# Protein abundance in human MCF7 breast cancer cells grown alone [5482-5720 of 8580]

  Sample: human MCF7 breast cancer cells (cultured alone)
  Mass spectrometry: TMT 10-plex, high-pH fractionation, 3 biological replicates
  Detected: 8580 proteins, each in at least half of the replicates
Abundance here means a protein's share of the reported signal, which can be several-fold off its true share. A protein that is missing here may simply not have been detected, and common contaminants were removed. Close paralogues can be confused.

  COMMD5, COMM domain-containing protein 5: 24 ppm
  PPM1F, Protein phosphatase 1F: 24 ppm
  ECE2, Endothelin-converting enzyme 2: 24 ppm
  GDPD1, Lysophospholipase D GDPD1: 24 ppm
  TFDP1, Transcription factor Dp-1: 24 ppm
  CDIPT, CDP-diacylglycerol--inositol 3-phosphatidyltransferase: 24 ppm
  SDHC, Succinate dehydrogenase cytochrome b560 subunit, mitochondrial: 24 ppm
  PDRG1, p53 and DNA damage-regulated protein 1: 24 ppm
  LRP10, Low-density lipoprotein receptor-related protein 10: 24 ppm
  TJAP1, Tight junction-associated protein 1: 24 ppm
  ZNF207, BUB3-interacting and GLEBS motif-containing protein ZNF207: 24 ppm
  MCL1, Induced myeloid leukemia cell differentiation protein Mcl-1: 24 ppm
  UBL5, Ubiquitin-like protein 5: 24 ppm
  PRDM15, PR domain zinc finger protein 15: 24 ppm
  PWWP2A, PWWP domain-containing protein 2A: 24 ppm
  MAU2, MAU2 chromatid cohesion factor homolog: 24 ppm
  RABGAP1L, Rab GTPase-activating protein 1-like: 24 ppm
  GTPBP8, GTP-binding protein 8: 24 ppm
  CDC37L1, Hsp90 co-chaperone Cdc37-like 1: 24 ppm
  SEPHS2, Selenide, water dikinase 2: 24 ppm
  CLCN7, H(+)/Cl(-) exchange transporter 7: 24 ppm
  RHOT1, Mitochondrial Rho GTPase 1: 24 ppm
  TSPAN13, Tetraspanin-13: 24 ppm
  ACYP1, Acylphosphatase: 24 ppm
  PARS2, Probable proline--tRNA ligase, mitochondrial: 24 ppm
  APC, Adenomatous polyposis coli protein: 24 ppm
  ZNF618, Zinc finger protein 618: 24 ppm
  PLEKHH3, Pleckstrin homology domain-containing family H member 3: 24 ppm
  CLEC16A, Protein CLEC16A: 24 ppm
  HECW2, E3 ubiquitin-protein ligase HECW2: 24 ppm
  HIF1AN, Hypoxia-inducible factor 1-alpha inhibitor: 24 ppm
  MAP1LC3B2, Microtubule-associated protein 1 light chain 3 beta 2: 24 ppm
  TBC1D22A, TBC1 domain family member 22A: 24 ppm
  HMGXB4, HMG domain-containing protein 4: 24 ppm
  DERL2, Derlin-2: 24 ppm
  DERPC, Decreased expression in renal and prostate cancer protein: 24 ppm
  MGAT4B, Alpha-1,3-mannosyl-glycoprotein 4-beta-N-acetylglucosaminyltransferase B: 24 ppm
  KDSR, 3-ketodihydrosphingosine reductase: 24 ppm
  RHBDF2, Inactive rhomboid protein 2: 24 ppm
  NIT1, Deaminated glutathione amidase: 23 ppm
  ARK2N, Protein ARK2N: 23 ppm
  CDKN1A, Cyclin-dependent kinase inhibitor 1: 23 ppm
  CCNC, Cyclin-C: 23 ppm
  FBXL6, F-box/LRR-repeat protein 6: 23 ppm
  LYRM2, LYR motif-containing protein 2: 23 ppm
  MPDU1, Mannose-P-dolichol utilization defect 1 protein: 23 ppm
  NTHL1, Endonuclease III-like protein 1: 23 ppm
  MAP3K2, Mitogen-activated protein kinase kinase kinase 2: 23 ppm
  F8A1, 40-kDa huntingtin-associated protein: 23 ppm
  LDLRAP1, Low density lipoprotein receptor adapter protein 1: 23 ppm
  FRMD3, FERM domain-containing protein 3: 23 ppm
  SLC25A51, Mitochondrial nicotinamide adenine dinucleotide transporter SLC25A51: 23 ppm
  CWF19L2, CWF19-like protein 2: 23 ppm
  RPUSD3, Mitochondrial mRNA pseudouridine synthase RPUSD3: 23 ppm
  TSC22D3, TSC22 domain family protein 3: 23 ppm
  NUDCD2, NudC domain-containing protein 2: 23 ppm
  TP53I11, Tumor protein p53-inducible protein 11: 23 ppm
  RPS29, Small ribosomal subunit protein uS14: 23 ppm
  MRGBP, MRG/MORF4L-binding protein: 23 ppm
  SLC25A14, Brain mitochondrial carrier protein 1: 23 ppm
  WBP2, WW domain-binding protein 2: 23 ppm
  SLC35E1, Solute carrier family 35 member E1: 23 ppm
  GPSM1, G-protein-signaling modulator 1: 23 ppm
  PDCD2L, Programmed cell death protein 2-like: 23 ppm
  TAF5L, TAF5-like RNA polymerase II p300/CBP-associated factor-associated factor 65 kDa subunit 5L: 23 ppm
  CCP110, Centriolar coiled-coil protein of 110 kDa: 23 ppm
  CTSH, Pro-cathepsin H: 23 ppm
  ZNF516, Zinc finger protein 516: 23 ppm
  DENND6A, Protein DENND6A: 23 ppm
  PIAS1, E3 SUMO-protein ligase PIAS1: 23 ppm
  PROSER1, Proline and serine-rich protein 1: 23 ppm
  EYA3, Protein phosphatase EYA3: 23 ppm
  RBM38, RNA-binding protein 38: 23 ppm
  B3GALNT1, UDP-GalNAc:beta-1,3-N-acetylgalactosaminyltransferase 1: 23 ppm
  VTI1B, Vesicle transport through interaction with t-SNAREs homolog 1B: 23 ppm
  MB, Myoglobin: 23 ppm
  C14orf2, 6.8 kDa mitochondrial proteolipid: 23 ppm
  ICAM1, Intercellular adhesion molecule 1: 23 ppm
  CTBS, Di-N-acetylchitobiase: 23 ppm
  CASP7, Caspase-7: 23 ppm
  MLXIP, MLX-interacting protein: 23 ppm
  CLOCK, Circadian locomoter output cycles protein kaput: 23 ppm
  TMEM179B, Transmembrane protein 179B: 23 ppm
  UBE2J2, Ubiquitin-conjugating enzyme E2 J2: 23 ppm
  CENPP, Centromere protein P: 23 ppm
  CDC45, Cell division control protein 45 homolog: 23 ppm
  STIM2, Stromal interaction molecule 2: 23 ppm
  MYBL2, Myb-related protein B: 23 ppm
  ALG9, Alpha-1,2-mannosyltransferase ALG9: 23 ppm
  ARIH2, E3 ubiquitin-protein ligase ARIH2: 23 ppm
  ATRN, Attractin: 23 ppm
  PAN2, PAN2-PAN3 deadenylation complex catalytic subunit PAN2: 23 ppm
  MANEAL, Glycoprotein endo-alpha-1,2-mannosidase-like protein: 23 ppm
  NOTCH1, Neurogenic locus notch homolog protein 1: 23 ppm
  ZNF131, Zinc finger protein 131: 23 ppm
  KLHL25, Kelch-like protein 25: 23 ppm
  NCOA4, Nuclear receptor coactivator 4: 23 ppm
  BCL10, B-cell lymphoma/leukemia 10: 23 ppm
  GRAMD4, GRAM domain-containing protein 4: 23 ppm
  SLC12A6, Solute carrier family 12 member 6: 23 ppm
  ZNF281, Zinc finger protein 281: 23 ppm
  ELF2, ETS-related transcription factor Elf-2: 23 ppm
  BRD9, Bromodomain-containing protein 9: 23 ppm
  TBP, TATA-box-binding protein: 23 ppm
  CST3, Cystatin-C: 23 ppm
  CREG1, Protein CREG1: 23 ppm
  WDR59, GATOR2 complex protein WDR59: 23 ppm
  NDUFB1, NADH dehydrogenase [ubiquinone] 1 beta subcomplex subunit 1: 23 ppm
  ETNK1, Ethanolamine kinase 1: 23 ppm
  NCOA7, Nuclear receptor coactivator 7: 23 ppm
  EVI5, Ecotropic viral integration site 5 protein homolog: 23 ppm
  CD58, Lymphocyte function-associated antigen 3: 23 ppm
  SPCS3, Signal peptidase complex subunit 3: 23 ppm
  ENG, Endoglin: 23 ppm
  CLIC6, Chloride intracellular channel protein 6: 23 ppm
  LAMTOR5, Ragulator complex protein LAMTOR5: 23 ppm
  MED18, Mediator of RNA polymerase II transcription subunit 18: 23 ppm
  NCBP2AS2, Protein NCBP2AS2: 23 ppm
  ATG14, Beclin 1-associated autophagy-related key regulator: 23 ppm
  NDUFAF5, Arginine-hydroxylase NDUFAF5, mitochondrial: 23 ppm
  CNOT6, CCR4-NOT transcription complex subunit 6: 23 ppm
  RNF113A, E3 ubiquitin-protein ligase RNF113A: 23 ppm
  ANTXR2, Anthrax toxin receptor 2: 23 ppm
  CCDC175, Coiled-coil domain-containing protein 175: 23 ppm
  DEPTOR, DEP domain-containing mTOR-interacting protein: 23 ppm
  BIVM-ERCC5, Protein BIVM-ERCC5: 23 ppm
  DCTN6, Dynactin subunit 6: 22 ppm
  USP42, Ubiquitin carboxyl-terminal hydrolase 42: 22 ppm
  URGCP, Up-regulator of cell proliferation: 22 ppm
  TET3, Methylcytosine dioxygenase TET3: 22 ppm
  TUBGCP4, Gamma-tubulin complex component 4: 22 ppm
  YIF1A, Protein YIF1A: 22 ppm
  CIR1, Corepressor interacting with RBPJ 1: 22 ppm
  TTC39B, Tetratricopeptide repeat protein 39B: 22 ppm
  KIAA1191, Putative monooxygenase p33MONOX: 22 ppm
  GON7, EKC/KEOPS complex subunit GON7: 22 ppm
  FOSL1, Fos-related antigen 1: 22 ppm
  AJUBA, LIM domain-containing protein ajuba: 22 ppm
  GINS1, DNA replication complex GINS protein PSF1: 22 ppm
  TADA2B, Transcriptional adapter 2-beta: 22 ppm
  UBE2D3, Ubiquitin-conjugating enzyme E2 D3: 22 ppm
  FADS2, Acyl-CoA 6-desaturase: 22 ppm
  FKBPL, FK506-binding protein-like: 22 ppm
  GPATCH2, G patch domain-containing protein 2: 22 ppm
  PFKFB3, 6-phosphofructo-2-kinase/fructose-2,6-bisphosphatase 3: 22 ppm
  EAF1, ELL-associated factor 1: 22 ppm
  SASH1, SAM and SH3 domain-containing protein 1: 22 ppm
  DGKH, Diacylglycerol kinase eta: 22 ppm
  ARHGAP39, Rho GTPase-activating protein 39: 22 ppm
  TMEM41A, Transmembrane protein 41A: 22 ppm
  TASP1, Threonine aspartase 1: 22 ppm
  POP7, Ribonuclease P protein subunit p20: 22 ppm
  MOCOS, Molybdenum cofactor sulfurase: 22 ppm
  CRTC2, CREB-regulated transcription coactivator 2: 22 ppm
  PIAS4, E3 SUMO-protein ligase PIAS4: 22 ppm
  RPS6KB2, Ribosomal protein S6 kinase beta-2: 22 ppm
  HLA-E, HLA class I histocompatibility antigen, alpha chain E: 22 ppm
  SGSH, N-sulphoglucosamine sulphohydrolase: 22 ppm
  GPAT3, Glycerol-3-phosphate acyltransferase 3: 22 ppm
  GRHL1, Grainyhead-like protein 1 homolog: 22 ppm
  UGGT2, UDP-glucose:glycoprotein glucosyltransferase 2: 22 ppm
  SH3RF1, E3 ubiquitin-protein ligase SH3RF1: 22 ppm
  KLF16, Krueppel-like factor 16: 22 ppm
  SCAP, Sterol regulatory element-binding protein cleavage-activating protein: 22 ppm
  CNPY4, Protein canopy homolog 4: 22 ppm
  ADIPOR1, Adiponectin receptor protein 1: 22 ppm
  ATF7, Cyclic AMP-dependent transcription factor ATF-7: 22 ppm
  DENND2D, DENN domain-containing protein 2D: 22 ppm
  SYT7, Synaptotagmin-7: 22 ppm
  KCTD5, BTB/POZ domain-containing protein KCTD5: 22 ppm
  GNG10, Guanine nucleotide-binding protein G(I)/G(S)/G(O) subunit gamma-10: 22 ppm
  TRMT61B, tRNA (adenine(58)-N(1))-methyltransferase, mitochondrial: 22 ppm
  AKR1C2, Aldo-keto reductase family 1 member C2: 22 ppm
  CRIM1, Cysteine-rich motor neuron 1 protein: 22 ppm
  ARNT, Aryl hydrocarbon receptor nuclear translocator: 22 ppm
  HABP4, Intracellular hyaluronan-binding protein 4: 22 ppm
  GPN1, GPN-loop GTPase 1: 22 ppm
  RHOF, Rho-related GTP-binding protein RhoF: 22 ppm
  SLC30A5, Proton-coupled zinc antiporter SLC30A5: 22 ppm
  B4GALT7, Beta-1,4-galactosyltransferase 7: 22 ppm
  RPE, Ribulose-phosphate 3-epimerase: 22 ppm
  NAA40, N-alpha-acetyltransferase 40: 22 ppm
  RBM23, Probable RNA-binding protein 23: 22 ppm
  MRPL55, Large ribosomal subunit protein mL55: 22 ppm
  NAT1, Arylamine N-acetyltransferase 1: 22 ppm
  TTC39C, Tetratricopeptide repeat protein 39C: 22 ppm
  GDF15, Growth/differentiation factor 15: 22 ppm
  PDCD2, Programmed cell death protein 2: 22 ppm
  CBR4, 3-oxoacyl-[acyl-carrier-protein] reductase: 22 ppm
  AP5M1, AP-5 complex subunit mu-1: 22 ppm
  COA1, Cytochrome c oxidase assembly factor 1 homolog: 22 ppm
  FASTKD3, FAST kinase domain-containing protein 3, mitochondrial: 22 ppm
  FBXL19, F-box/LRR-repeat protein 19: 22 ppm
  AK6, Adenylate kinase isoenzyme 6: 22 ppm
  MSL1, Male-specific lethal 1 homolog: 22 ppm
  TFAP4, Transcription factor AP-4: 22 ppm
  POLR1D, DNA-directed RNA polymerases I and III subunit RPAC2: 22 ppm
  SEPT5, HCG2002594, isoform CRA_c: 22 ppm
  TRABD, TraB domain-containing protein: 22 ppm
  MMS22L, Protein MMS22-like: 22 ppm
  RANBP10, Ran-binding protein 10: 22 ppm
  POLR2F, DNA-directed RNA polymerases I, II, and III subunit RPABC2: 22 ppm
  CERS4, Ceramide synthase 4: 22 ppm
  C11orf98, Uncharacterized protein C11orf98: 22 ppm
  STX10, Syntaxin-10: 22 ppm
  NFYA, Nuclear transcription factor Y subunit alpha: 22 ppm
  CLDN4, Claudin-4: 22 ppm
  OMA1, Metalloendopeptidase OMA1, mitochondrial: 22 ppm
  NFKBIB, NF-kappa-B inhibitor beta: 22 ppm
  IGF2BP2, Insulin-like growth factor 2 mRNA-binding protein 2: 22 ppm
  CDC7, Cell division cycle 7-related protein kinase: 22 ppm
  MTMR3, Phosphatidylinositol-3,5-bisphosphate 3-phosphatase MTMR3: 22 ppm
  NME6, Nucleoside diphosphate kinase 6: 22 ppm
  CNOT8, CCR4-NOT transcription complex subunit 8: 22 ppm
  PLEKHM2, Pleckstrin homology domain-containing family M member 2: 22 ppm
  FBXO45, F-box/SPRY domain-containing protein 1: 22 ppm
  SDF2, Stromal cell-derived factor 2: 22 ppm
  SLC25A46, Mitochondrial outer membrane protein SLC25A46: 22 ppm
  RBFA, Putative ribosome-binding factor A, mitochondrial: 22 ppm
  SNX18, Sorting nexin-18: 22 ppm
  TTN, Titin: 22 ppm
  NOL12, Nucleolar protein 12: 22 ppm
  ELF3, ETS-related transcription factor Elf-3: 21 ppm
  LIAS, Lipoyl synthase, mitochondrial: 21 ppm
  MALSU1, Mitochondrial assembly of ribosomal large subunit protein 1: 21 ppm
  MTUS1, Microtubule-associated tumor suppressor 1: 21 ppm
  NECAB1, N-terminal EF-hand calcium-binding protein 1: 21 ppm
  MRPL32, Large ribosomal subunit protein bL32m: 21 ppm
  HCFC2, Host cell factor 2: 21 ppm
  SFXN5, Sideroflexin-5: 21 ppm
  POMGNT1, Protein O-linked-mannose beta-1,2-N-acetylglucosaminyltransferase 1: 21 ppm
  FAS, Tumor necrosis factor receptor superfamily member 6: 21 ppm
  IFT88, Intraflagellar transport protein 88 homolog: 21 ppm
  FAM111A, Serine protease FAM111A: 21 ppm
  CA5B, Carbonic anhydrase 5B, mitochondrial: 21 ppm
  CDK2AP1, Cyclin-dependent kinase 2-associated protein 1: 21 ppm
  POLB, DNA polymerase beta: 21 ppm
  LGMN, Legumain: 21 ppm
  C18orf32, UPF0729 protein C18orf32: 21 ppm